**oprF Outer membrane protein OprF, Pseudomonas putida**

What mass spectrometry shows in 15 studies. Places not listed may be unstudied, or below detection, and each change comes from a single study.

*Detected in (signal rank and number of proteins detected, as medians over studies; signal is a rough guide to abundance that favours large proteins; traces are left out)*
- cultured cells; #36 of 2000 (14 studies, middle half 14 to 73)

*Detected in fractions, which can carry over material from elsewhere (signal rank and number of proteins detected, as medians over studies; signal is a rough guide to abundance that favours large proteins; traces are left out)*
- cultured cells, membranes; #2 of 2400 (1 study)

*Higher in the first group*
- L-malate added to D-alanine vs D-alanine alone, in engineered Pseudomonas putida KT2440 strain grown in M9 minimal medium: 2-fold (n=3)
- isoprenol vs no isoprenol, in Pseudomonas putida KT2440 strain HGL0638 cultured in M9 glucose medium: 1.5-fold (n=3)
- isoprenol vs no isoprenol, in Pseudomonas putida KT2440 strain HGL0640 cultured in M9 glucose medium: 1.5-fold (n=3)
- acetate vs glucose as carbon source, in Pseudomonas putida KT2440 wild-type strain cultures: 4.2-fold (n=3)
- 48 h vs 8 h in deepwell plates, in Pseudomonas putida KT2440 engineered strain 2595: 1.5-fold (n=3)
- 48 h vs 8 h in tubes, in Pseudomonas putida KT2440 engineered strain 2595: 1.6-fold (n=3)

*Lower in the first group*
- p-coumarate added to D-alanine and L-malate vs D-alanine and L-malate alone, in engineered Pseudomonas putida KT2440 strain grown in M9 minimal medium: 2.5-fold (n=3)